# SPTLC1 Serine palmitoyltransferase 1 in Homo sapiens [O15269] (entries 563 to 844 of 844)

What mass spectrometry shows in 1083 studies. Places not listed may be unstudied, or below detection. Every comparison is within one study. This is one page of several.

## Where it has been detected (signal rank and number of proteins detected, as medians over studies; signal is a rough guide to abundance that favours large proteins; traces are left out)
• MKL-1 cells (Homo sapiens with Merkel cell polyomavirus); rank 2200 of 3900 (1 study)
• SK-N-SH cells (Homo sapiens with West Nile virus); rank 2000 of 3200 (1 study)
• iPSC-derived neurons; rank 2900 of 6900 (5 studies, 2800 to 4500)
• MFM223 and MDA-MB-231 cells; rank 3000 of 6900 (1 study)
• oral squamous cell carcinoma; rank 2400 of 4600 (1 study)
• lentoid bodies; rank 3300 of 8700 (1 study)
• LOUCY cells; rank 2200 of 3600 (1 study)
• articular chondrocytes; rank 3000 of 7200 (1 study)
• blood neutrophils; rank 2300 of 4100 (6 studies, 1600 to 2700)
• colon; rank 2400 of 4400 (4 studies, 790 to 2600)
• medulloblastoma; rank 3200 of 7700 (2 studies, 3000 to 3300)
• choroid plexus organoids; rank 2900 of 6300 (1 study)
• cardiac fibroblasts; rank 2100 of 3200 (2 studies, 1500 to 2600)
• kidney tubulointerstitium; rank 3000 of 6800 (1 study)
• ABC-1 cells; rank 2100 of 3300 (1 study)
• 2102Ep cells; rank 2100 of 3200 (1 study)
• HEK293T cells (Homo sapiens with Severe acute respiratory syndrome coronavirus 2); rank 2600 of 5200 (1 study)
• KGN cells; rank 2300 of 4100 (3 studies, 1700 to 2400)
• temporal artery; rank 2400 of 4200 (1 study)
• HSB-2 cells; rank 2100 of 3300 (1 study)
• Caki-2 cells; rank 2100 of 3300 (1 study)
• iPSC-derived neural cells; rank 3400 of 8300 (1 study)
• ECRF24 cells; rank 2100 of 3300 (1 study)
• cardiac organoids; rank 2700 of 5100 (2 studies, 2200 to 3100)
• RPMI-8226 cells; rank 2900 of 6200 (2 studies)
• hepatocyte-like cells; rank 2100 of 3300 (1 study)
• Caki-1 cells; rank 2200 of 3400 (1 study)
• SK-MEL-2 cells; rank 3000 of 6600 (1 study)
• pluripotent stem cell-derived neurons; rank 2400 of 4100 (1 study)
• hematopoietic stem cells; rank 2200 of 3500 (1 study)
• LM3 cells; rank 2800 of 5300 (1 study)
• diffuse intrinsic pontine glioma cells; rank 2300 of 3800 (1 study)
• MOLT-16 cells; rank 2200 of 3400 (1 study)
• aortic valve; rank 2400 of 3800 (1 study)
• substantia nigra; rank 2800 of 5200 (1 study)
• subcutaneous adipose tissue; rank 2700 of 4800 (2 studies, 2200 to 3200)
• anterior lens capsule; rank 2900 of 5500 (1 study)
• UPMM3 cells; rank 2200 of 3200 (1 study)
• prefrontal cortex; rank 3600 of 8500 (1 study)
• ALL-SIL cells; rank 2200 of 3300 (1 study)
• K029A cells; rank 3200 of 6600 (1 study)
• HEL cells; rank 2900 of 5500 (1 study)
• ileum; rank 2400 of 3500 (1 study)
• IGROV1 cells; rank 2800 of 5200 (1 study)
• hippocampus; rank 2900 of 5300 (1 study)
• CCRF-CEM cells; rank 2400 of 3600 (1 study)
• neurons; rank 3000 of 5800 (1 study)
• metastatic pancreatic ductal adenocarcinoma tumor; rank 3300 of 7000 (1 study)
• brain; rank 3000 of 5700 (2 studies, 2700 to 3300)
• Burkitt lymphoma tumor; rank 2800 of 4900 (1 study)
• T-ALL cells; rank 3500 of 7500 (1 study)
• B cells; rank 2800 of 4900 (2 studies, 1900 to 3700)
• CHME3 cells; rank 2500 of 3800 (1 study)
• exocrine pancreas; rank 3100 of 5800 (2 studies, 3000 to 3200)
• brain organoids (Homo sapiens with Oropouche virus); rank 3000 of 5200 (1 study)
• ovarian carcinoma; rank 2700 of 4400 (1 study)
• MDA-MB-415 cells; rank 2600 of 4000 (1 study)
• high-grade glioma; rank 2800 of 4600 (1 study)
• mature monocyte-derived dendritic cells (Homo sapiens with human herpesvirus 1); rank 2500 of 3800 (1 study)
• monocyte-derived mature dendritic cells (Homo sapiens with Human alphaherpesvirus 1); rank 2600 of 3900 (1 study)
• VCaP cells; rank 3300 of 6300 (2 studies, 3100 to 3500)
• occipital artery; rank 2700 of 4200 (1 study)
• BeWo b30 cells; rank 2700 of 4000 (1 study)
• HEK293 Flp-In cells; rank 3900 of 8400 (1 study)
• stem cell-derived cardiomyocyte aggregates; rank 2700 of 4000 (1 study)
• cerebral cortex; rank 3400 of 6200 (2 studies, 3300 to 3500)
• mature monocyte-derived dendritic cells (Homo sapiens with human herpesvirus 2); rank 2700 of 3800 (1 study)
• urinary bladder; rank 2900 of 4600 (1 study)
• brainstem; rank 2800 of 4000 (1 study)
• lung tumor; rank 3000 of 4700 (5 studies, 1700 to 3900)
• SK-MEL-239 cells; rank 3000 of 4700 (1 study)
• NIH:OVCAR-3 cells; rank 3100 of 4900 (1 study)
• MM.1S cells; rank 3300 of 5600 (6 studies, 1500 to 4000)
• cortical organoids; rank 3100 of 4900 (3 studies, 1900 to 3700)
• myocardium; rank 3400 of 6000 (1 study)
• dental pulp stem cells; rank 2900 of 4400 (1 study)
• JJN-3 cells; rank 4100 of 8400 (1 study)
• liver; rank 3200 of 5000 (10 studies, middle half 3000 to 3400)
• hepatocytes; rank 3300 of 5200 (2 studies, 3000 to 3500)
• jejunal enterocytes; rank 3600 of 6200 (1 study)
• sperm; rank 3800 of 6800 (2 studies, 2800 to 4700)
• testis; rank 3500 of 5700 (1 study)
• white matter; rank 3900 of 6900 (1 study)
• blastocyst; rank 3500 of 5800 (1 study)
• mammary xenograft tumor (Homo sapiens with Mus musculus); rank 4200 of 8100 (1 study)
• stem cell-derived islets; rank 3200 of 4700 (1 study)
• jejunal mucosa; rank 3800 of 6400 (1 study)
• DKFZ-BT40 cells; rank 3600 of 5600 (1 study)
• CD4+CCR6- T cells; rank 3400 of 5000 (1 study)
• primary hepatocytes; rank 3500 of 5400 (2 studies, 3300 to 3800)
• OPM-2 cells; rank 4400 of 8100 (1 study)
• OVSAHO cells; rank 3400 of 5000 (1 study)
• NCI-H929 cells; rank 4600 of 8500 (1 study)
• RC-K8 cells; rank 4500 of 7800 (1 study)
• memory T cells; rank 3800 of 5500 (1 study)
• germinal vesicle oocytes; rank 4200 of 6000 (1 study)
• LP-1 cells; rank 5300 of 8100 (1 study)

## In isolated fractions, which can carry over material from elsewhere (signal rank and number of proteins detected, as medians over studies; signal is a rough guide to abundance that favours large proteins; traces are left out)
• HEK293T cells, REEP5-positive ER membrane vesicles; rank 73 of 3700 (1 study)
• HEK293T cells, SEC61b-positive ER membrane vesicles; rank 70 of 1700 (1 study)
• lung adenocarcinoma cell lines, membranes; rank 220 of 2200 (1 study)
• SK-BR-3 cells, membranes; rank 250 of 2500 (1 study)
• PNT2 cells, membranes; rank 280 of 3000 (1 study)
• HEK293T cells, microsomes; rank 420 of 6400 (1 study)
• K562 cells, mitochondria insoluble fraction; rank 270 of 2700 (1 study)
• A549 cells, early endosomes (Homo sapiens with Influenza A virus); rank 460 of 7400 (1 study)
• myoblasts, membranes; rank 300 of 3000 (1 study)
• A549 cells, late endosomes (Homo sapiens with Influenza A virus); rank 480 of 7200 (1 study)
• rhabdomyosarcoma cells, membranes; rank 420 of 4500 (1 study)
• MDA-MB-231 cells, membranes; rank 440 of 4300 (1 study)
• MRC-5 cells, membranes; rank 390 of 2800 (1 study)
• Caco-2 cells, membranes; rank 400 of 2600 (1 study)
• SHEP21N cells, membranes; rank 450 of 3200 (1 study)
• ARPE-19 cells, late endosomes; rank 410 of 2400 (1 study)
• IMR-90 cells, insoluble fraction; rank 720 of 7300 (1 study)
• fibroblasts, organelles; rank 740 of 6700 (1 study)
• glioblastoma cells, mitochondria-associated membranes; rank 790 of 7500 (1 study)
• fibroblasts, organelles (Homo sapiens with Murine respirovirus); rank 760 of 6700 (1 study)
• NB-EBC1 cells, plasma membrane; rank 680 of 5000 (1 study)
• HT-1197 cells, amyloid fraction; rank 370 of 1500 (1 study)
• K562 cells, lysosomal insoluble fraction; rank 590 of 3600 (1 study)
• umbilical vein endothelial cells, mitochondria; rank 540 of 2900 (1 study)
• umbilical vein endothelial cells, mitochondria (Homo sapiens with Acinetobacter baumannii); rank 510 of 2600 (1 study)
• K562 cells, mitochondria; rank 580 of 3100 (1 study)
• HCT116 cells, membranes; rank 610 of 3100 (2 studies, 330 to 890)
• HCT116 cells, nucleus; rank 760 of 4700 (1 study)
• HEK293F cells, cytoplasm; rank 860 of 5700 (1 study)
• induced pluripotent stem cells, mitochondria-enriched membranes; rank 660 of 3300 (1 study)
• HCT116 cells, mitochondria; rank 600 of 2700 (1 study)
• NLF cells, plasma membrane; rank 760 of 4300 (1 study)
• C-33 A cells, cytoplasm; rank 560 of 2300 (1 study)
• IMR-90 cells, soluble fraction; rank 990 of 7100 (1 study)
• N/TERT keratinocytes, cell surface; rank 630 of 2800 (1 study)
• K562 cells, lysosomes; rank 740 of 3700 (1 study)
• SH-SY5Y cells, plasma membrane; rank 830 of 4600 (1 study)
• fibroblasts, nucleus (Homo sapiens with Murine respirovirus); rank 1000 of 6600 (1 study)
• HEK293T cells, mitochondria; rank 660 of 2800 (2 studies, 560 to 750)
• fibroblasts, mitochondria-enriched membranes; rank 700 of 3100 (1 study)
• neuroblastoma xenograft, plasma membrane; rank 840 of 4300 (1 study)
• IMR-5 cells, plasma membrane; rank 870 of 4500 (1 study)
• fibroblasts, nucleus; rank 1100 of 6600 (1 study)
• HAP1 cells, mitochondria; rank 710 of 2700 (1 study)
• HEK293 cells, polysome fractions 9-10; rank 740 of 2900 (1 study)
• K562 cells, mitochondria soluble fraction; rank 640 of 2200 (1 study)
• ARH-77 cells, cell surface; rank 700 of 2500 (1 study)
• NCI-H358 cells in decellularized lung scaffold, extracellular matrix extract (Homo sapiens with Rattus norvegicus); rank 760 of 3000 (1 study)
• HEK293T cells, lysosomes; rank 750 of 2700 (1 study)
• HEK293F cells, microsomes; rank 860 of 3500 (1 study)
• SK-N-AS cells, plasma membrane; rank 980 of 4400 (1 study)
• PC-3 cells, membranes; rank 1000 of 4600 (1 study)
• K562 cells, NP-40-soluble fraction; rank 1100 of 5400 (1 study)
• U2OS cells, mitochondria-enriched membranes; rank 970 of 3900 (1 study)
• engineered vascular tissue, ECM-enriched extract (guanidine); rank 1400 of 7800 (1 study)
• HEK293 cells, mitochondria; rank 1200 of 5600 (2 studies)
• retinal pigment epithelium, mitochondria-enriched fraction; rank 1000 of 4100 (1 study)
• LAPC-4 cells, extracellular vesicles; rank 1300 of 5600 (1 study)
• Kelly cells, plasma membrane; rank 1000 of 3400 (1 study)
• NBL-S cells, plasma membrane; rank 1200 of 4800 (1 study)
• kidney organoids, cellular fraction; rank 1100 of 4100 (1 study)
• metastatic melanoma tissue, extracellular vesicles; rank 1400 of 6000 (1 study)
• HEK293 cells, nucleoplasm; rank 1200 of 4000 (1 study)
• NGP cells, plasma membrane; rank 1400 of 5500 (1 study)
• SK-N-BE(2)-C cells, plasma membrane; rank 1400 of 4900 (1 study)
• engineered vascular tissue, soluble extract; rank 1900 of 8100 (1 study)
• foreskin fibroblasts, cytoplasm; rank 1700 of 5900 (1 study)

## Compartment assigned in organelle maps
• endoplasmic reticulum; U2OS cells, Flp-In 293 cells, MRC-5 cells, fibroblasts, liver, HEK293 cells, SGBS adipocytes, THP-1 cells, iNeurons, CFBE41o- cells, A549 cells

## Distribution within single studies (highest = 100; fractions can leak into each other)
• Kupffer cells 100, hepatic stellate cells 83, liver sinusoidal endothelial cells 66, hepatocytes 13
• A-498 cells 100, Caki-2 cells 58, ECRF24 cells 47, ACHN cells 46, down to Caki-1 cells 26
• EBV B lymphoblastoid cells cell surface 100, SEM cells cell surface 69, BEL-1 cells cell surface 56, RS4;11 cells cell surface 55, down to TOM-1 cells cell surface 28
• HL-60 cells 100, MM6 cells 81, Mono-Mac-6 cells 79, ML-2 cells 72, down to RS4;11 cells 25
• G-361 cells 100, RPMI-7951 cells 85, SH-4 cells 64, SK-MEL-3 cells 63, down to A375 cells 24
• SU.86.86 cells 100, KYSE-270 cells 74, TT cells 51, COR-L24 cells 20
• stromal vascular fraction 100, adipocytes 47, white adipose tissue 44
• SNU-387 cells 100, HLE cells 89, HuH-1 cells 75, SNU-182 cells 74, down to Huh7 cells 42
• MCF7 cells 100, A431 cells 94, NCI-H1975 cells 92, BLM cells 87, down to SK-MEL-2 cells 43
• Panc 10.05 cells 100, PANC-1 cells 85, HPAC cells 78, AsPC-1 cells 71, down to MIA PaCa-2 cells 30
• SNU-387 cells 100, HLE cells 89, HuH-1 cells 76, SNU-182 cells 74, down to Huh7 cells 43
• astrocytes 100, GIN31 cells 57, GIN8 cells 56, GIN28 cells 44
• fractions of HEK293T cells: REEP5-positive ER membrane vesicles 100, microsomes 13, whole 7
• fractions of HEK293T cells: SEC61b-positive ER membrane vesicles 100, microsomes 16, whole 8
• fractions of MDA-MB-231 cells: blebbisomes 100, small extracellular vesicles 91, motile vesicles 89, large extracellular vesicles 48

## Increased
• EBV infection (2 days) vs uninfected, in primary B cells isolated from human peripheral blood and cultured: 1.4× (n=3)
• EBV infection (4 days) vs uninfected, in primary B cells isolated from human peripheral blood and cultured: 2.2× (n=3)
• EBV infection (7 days) vs uninfected, in primary B cells isolated from human peripheral blood and cultured: 2.3× (n=3)
• EBV infection (14 days) vs uninfected, in primary B cells isolated from human peripheral blood and cultured: 2.1× (n=3)
• EBV infection (28 days) vs uninfected, in primary B cells isolated from human peripheral blood and cultured: 2.2× (n=3)
• development group (neonates and infants) vs children and adults, in brain microvessels isolated from post-mortem human cortex: 2.3× (n=10)
• Torin plus ATR inhibitor vs Torin alone, in cultured human cells (FamC set): 1.5× (n=4)
• Torin plus ATR inhibitor vs Torin alone, in cultured human cells (FamB set): 1.4× (n=4)
• 5 µM FRB56 vs untreated, in patient-derived GNS166 glioma stem cells cultured as adherent neural stem cell cultures: 1.5× (n=4)
• ADAM12S overexpression vs ZsGreen control, in human H1688 small cell lung cancer cells stably expressing ZsGreen: 1.5× (n=3)
• chronic heat stress 39 °C for 1 day vs 37 °C, wild type, in human HEK293T cells: 1.6× (n=3)
• TSPAN3 overexpression vs CD63 overexpression, in extracellular vesicles from human HEK-293T cells: 1.7× (n=3)
• MG132 vs DMSO in complete medium, in human HEK293T cells: 2.2× (n=4)
• MG132 vs DMSO in cysteine-free medium, in human HEK293T cells: 2.8× (n=4)
• LYSET knockout vs wild type, in lysosomes purified from human HEK293T cells: 2.3× (n=3)
• MG132 (from 2 h after infection) vs no MG132, in vaccinia virus infection at 12 h, in human HFFF-TERT fibroblasts: 1.5× (n=3)
• ATG12 knockout vs wild type, in day-12 induced neurons derived from human H9 embryonic stem cells: 1.6× (n=3)
• JC polyomavirus infection (day 14) vs mock infection, in small extracellular vesicles from the supernatant of human iPSC-derived astrocytes: 1.7× (n=4)
• JC polyomavirus infection (day 28) vs mock infection, in small extracellular vesicles from the supernatant of human iPSC-derived astrocytes: 2.3× (n=4)
• day 4 of differentiation vs day 0 iPSCs, in human Ff-I01 iPSCs differentiated into hepatocyte-like cells in 2D culture: 1.6× (n=2)
• day 7 of differentiation vs day 0 iPSCs, in human Ff-I01 iPSCs differentiated into hepatocyte-like cells in 2D culture: 2.1× (n=3)
• day 9 of differentiation vs day 0 iPSCs, in human Ff-I01 iPSCs differentiated into hepatocyte-like cells in 2D culture: 2.2× (n=3)
• day 11 of differentiation vs day 0 iPSCs, in human Ff-I01 iPSCs differentiated into hepatocyte-like cells in 2D culture: 2.2× (n=3); this study has 2 more such comparisons
• ATP6V1E1 knockdown vs non-targeting control, in lysosomes isolated by Lyso-IP from human K562 CRISPRi cells (total lysosomal extract): 1.7× (n=3)
• hepatocellular carcinoma tumor vs adjacent non-tumorous liver, in immune cell-depleted cell pellets (tumor, hepatocyte and stromal cells) from liver tissue of patients with hepatocellular carcinoma: 1.6× (n=29)
• Plasmax vs DMEM culture medium, in human MDA-MB-231BR breast cancer cells: quantified only in Plasmax (n=3)
• formic acid vs water resuspension of the pellet, in proteinase K-resistant amyloid-enriched pellet from human RT4 bladder cancer cells: 2.9× (n=3)
• retinoic acid in 10% FBS for 6 days vs undifferentiated, in human SH-SY5Y neuroblastoma cells: 1.5× (n=3)
• 2 days after wounding vs 1 day after wounding, in full-thickness skin biopsies from leg wounds of healthy older adults: 1.6× (n=14)
• chloroquine vs untreated, in small extracellular vesicles from human triple-negative breast cancer cells: 1.3× (n=3)
• prostratin vs untreated, in human U1 promonocytic cells latently infected with HIV-1: 1.4× (n=3)

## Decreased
• 22Rv1 prostate cancer cells vs benign RWPE-1 cells, both in MEM, in human 22Rv1 prostate cancer cells vs human RWPE-1 benign prostate epithelial cells: 1.6× (n=3)
• influenza A virus infection (18 h) vs mock, in human A549 cells: 1.5× (n=3)
• Crohn's disease affected area vs control, in ascending colon biopsies from pediatric patients: 2.2× (n=32)
• prototypic OROV BeAn infection vs mock, in brain organoids derived from human induced pluripotent stem cells: 1.7× (n=3)
• BT-549 triple-negative breast cancer cells vs non-tumorigenic MCF-10A cells, in human BT-549 breast cancer cells vs human MCF-10A breast epithelial cells: 2.2× (n=9)
• RS-35d (20 µM, 24 h) vs DMSO vehicle, in human BxPC-3 pancreatic ductal adenocarcinoma cells: 1.7× (n=3)
• SARS-CoV-2 infection (24 h) vs mock, in human Calu-3 cells: 1.4× (n=3)
• day 43 vs day 0 of differentiation, in human cerebral organoids derived from stem cells: 1.5× (n=4)
• day 70 vs day 0 of differentiation, in human cerebral organoids derived from stem cells: 1.8× (n=4)
• day 120 vs day 0 of differentiation, in human cerebral organoids derived from stem cells: 1.9× (n=4)
• cortical organoids (IDMA medium) vs undifferentiated iPSCs, in 10-week cortical organoids differentiated from human induced pluripotent stem cells vs human induced pluripotent stem cells (UCLiOO017-A-1 line): 4.3× (n=3)
• cortical organoids (BrainPhys medium) vs undifferentiated iPSCs, in 10-week cortical organoids differentiated from human induced pluripotent stem cells vs human induced pluripotent stem cells (UCLiOO017-A-1 line): 3.5× (n=3)
• Plasmax vs DMEM culture medium, in human CRL-1620 brain cancer cells: quantified only in DMEM (n=3)
• Torin vs DMSO, in cultured human cells (FamC set): 1.5× (n=4)
• 30 days of differentiation vs undifferentiated stem cells, in human neocortex-derived neuroepithelial stem cell cultures: 1.5× (n=3)
• 90 days of differentiation vs undifferentiated stem cells, in human neocortex-derived neuroepithelial stem cell cultures: 1.6× (n=3)
• rosiglitazone vs solvent control, in adipocytes differentiated in culture from stromal vascular fraction cells of human subcutaneous adipose tissue: 1.6× (n=7)
• neoplastic parenchyma vs histologically healthy acinar parenchyma, in microdissected parenchymal regions of pancreas from pancreatic ductal adenocarcinoma patients: 1.5× (n=9)
• miR-497-5p mimic vs negative control mimic, in human HCT116 colorectal cancer cells: 1.5× (n=3)
• TSPAN2 overexpression vs CD63 overexpression, in extracellular vesicles from human HEK-293T cells: quantified only in CD63 (n=3)
• day 20 of HC3X differentiation vs day 0 undifferentiated, in human induced pluripotent stem cells undergoing hepatogenic differentiation: 1.6× (n=4)
• Ngn2-induced neurons (18 days) vs hiPSCs, in human hiPSC-derived Ngn2-induced neurons vs human hiPSCs: 2.2× (n=2)
• day 12 vs day 0 of neuronal differentiation, in H9 human embryonic stem cells differentiating into induced neurons by NGN2 induction: 1.3× (n=2)
• day 7 of neuronal induction vs undifferentiated iPSCs, in human iPSC-derived cells carrying doxycycline-inducible NGN2, cultured feeder-free: 3.7× (n=3)
• day 14 of neuronal induction vs undifferentiated iPSCs, in human iPSC-derived cells carrying doxycycline-inducible NGN2, cultured feeder-free: 2.9× (n=3)
• iPSC 201B7 vs parental dermal fibroblasts, in human induced pluripotent stem cells 201B7 vs human dermal fibroblasts HDF1388 in culture: 1.8× (n=3)
• day 60 vs day 5 of maturation, wild type, in human iPSC-derived cardiomyocytes: 2.6× (n=3)
• day 60 vs day 5 of maturation, cTnC D65A mutant, in human iPSC-derived cardiomyocytes: 3.9× (n=3)
• day 7 of neuronal differentiation vs undifferentiated iPSCs, in human KOLF2.1J iPSCs differentiated into neurons in culture: 1.5× (n=5)
• day 10 of neuronal differentiation vs undifferentiated iPSCs, in human KOLF2.1J iPSCs differentiated into neurons in culture: 2.8× (n=5)
• day 14 of neuronal differentiation vs undifferentiated iPSCs, in human KOLF2.1J iPSCs differentiated into neurons in culture: 3× (n=5)
• day 21 of neuronal differentiation vs undifferentiated iPSCs, in human KOLF2.1J iPSCs differentiated into neurons in culture: 2.7× (n=5)
• day 28 of neuronal differentiation vs undifferentiated iPSCs, in human KOLF2.1J iPSCs differentiated into neurons in culture: 2.5× (n=5)
• apical-out suspension culture vs Matrigel culture, both in differentiation medium for 6 days, in human jejunal enteroids derived from adult stem cells: 1.9× (n=4)
• chronic BRAF-inhibitor resistant vs parental, both DMSO-treated, in human K029A melanoma cells: 1.4× (n=3)
• differentiation day 3 (72 h) vs proliferating myoblasts (day -1), in immortalized human KM155C25 skeletal muscle satellite cells: 1.4× (n=3)
• differentiation day 4 (96 h) vs proliferating myoblasts (day -1), in immortalized human KM155C25 skeletal muscle satellite cells: 1.5× (n=3)
• hepatocellular carcinoma vs intrahepatic cholangiocarcinoma on normal liver, in fresh-frozen tumour tissue from patients with liver or bile duct cancers: 1.9× (n=6)
• LNCaP prostate cancer cells vs benign RWPE-1 cells, both in MEM, in human LNCaP prostate cancer cells vs human RWPE-1 benign prostate epithelial cells: 2.2× (n=3)
• day 15 of differentiation vs day 0, wild type, in human LUHMES cells differentiated towards neurons in culture: 1.7× (n=3)
• fixed for 24 h (1) vs fresh, in single human MDA cells: 1.6× (n=19)
• radioresistant vs parental (radiosensitive), in human MDA-MB-231 triple-negative breast cancer cells: 1.6× (n=3)
• E14 (1 µM, 18 h) vs DMSO, in human MM.1S multiple myeloma cells: 1.9× (n=4)
• 10 µM TBBPA vs DMSO (4 days), in in vitro differentiated human SGBS adipocytes: 1.8× (n=4)
• 10 µM TCBPA vs DMSO (4 days), in in vitro differentiated human SGBS adipocytes: 1.7× (n=4)
• 10 µM TBBPA vs DMSO (8 days), in in vitro differentiated human SGBS adipocytes: 1.6× (n=4)
• 10 µM TCBPA vs DMSO (8 days), in in vitro differentiated human SGBS adipocytes: 1.9× (n=4)
• reconditioning with whole blood vs decellularized, in tissue-engineered human veins: 1.3× (n=15)

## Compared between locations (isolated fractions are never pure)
• primary adipocytes vs stromal vascular fraction, in Homo sapiens: 2.1× lower (n=7)
• immune-enriched vs tumor-enriched cellular neighborhood, in archival FFPE triple-negative breast cancer tissue, laser-microdissected cellular neighborhoods: 1.7× lower (n=4)
• membrane/organelle fraction vs cytosol, resting cells, in Homo sapiens CD4+ T cells: 2× higher (n=3)
• isolated cerebral vessels vs bulk cortical tissue, in cortical brain tissue of healthy adult humans: 3.5× higher (n=4)
• fibroblasts vs embryonic stem cells, in Homo sapiens: 1.5× higher (n=3)
• nuclear vs cytoplasmic fraction, mock-infected, in Homo sapiens foreskin fibroblasts: 3× lower (n=3)
• immortalized HCMEC/D3 cells vs primary HBMVEC, in Homo sapiens: 1.8× lower (n=3)
• nuclear fraction vs cytoplasmic fraction, in Homo sapiens HEK293F cells: 2× lower (n=4)
• microsomes vs cell lysate, in human HEK293T cells expressing cleavable epitope-tagged REEP5: 1.8× higher (n=3)
• microsomes vs cell lysate, in human HEK293T cells expressing cleavable epitope-tagged SEC61b: 1.9× higher (n=3)
• hepatic stellate cells vs hepatocytes, in Homo sapiens: 6.5× higher (n=3)
• KURAMOCHI vs CAOV3 cells, in Homo sapiens: 2.9× lower (n=6)
• liver sinusoidal endothelial cells vs hepatocytes, in Homo sapiens: 4.6× higher (n=3)
• hSYN1::dTomato+ neurons vs SOX2::EGFP+ progenitors at day 40, in Homo sapiens: 1.6× lower (n=3)
• hSYN1::dTomato+ neurons vs SOX2::EGFP+ progenitors at day 60, in Homo sapiens: 1.6× lower (n=3)
• hSYN1::dTomato+ neurons vs SOX2::EGFP+ progenitors at day 90, in Homo sapiens: 1.4× lower (n=3)
• hSYN1::dTomato+ neurons vs SOX2::EGFP+ progenitors at day 120, in Homo sapiens: 1.4× lower (n=3)
• ductal organoids vs exocrine tissue, in Homo sapiens: 2.8× higher (n=2)
• RS4;11 B-ALL cells vs EBV B lymphoblastoid cells, in Homo sapiens cell surface: 1.8× lower (n=3)
• SCC-25 cells vs HSC-6 cells, in Homo sapiens: 1.5× higher (n=3)
• whole adipose tissue vs stromal vascular fraction, in Homo sapiens: 2× lower (n=7)

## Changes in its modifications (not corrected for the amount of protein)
• K434 acetylation (O15269): KANSL2 knockout vs wild type, in human JJN3 multiple myeloma cells: 1.5× lower (n=4)
• S90 phosphorylation (O15269): vvDD-IL2 vaccinia virus infection vs mock, in human PANC-1 pancreatic carcinoma cells: 1.6× higher (n=4)